**Equus caballus SH3RF2 (SH3 domain containing ring finger 2) [ENSECAP00000021979]**

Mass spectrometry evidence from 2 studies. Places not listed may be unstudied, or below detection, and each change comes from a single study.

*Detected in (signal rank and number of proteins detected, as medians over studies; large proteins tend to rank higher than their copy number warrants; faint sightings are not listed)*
left ventricle	rank 320 of 3600 (2 studies, 200 to 440)
right ventricle	rank 390 of 4600 (1 study)
right atrium	rank 640 of 3900 (2 studies, 440 to 850)
left atrium	rank 860 of 4500 (1 study)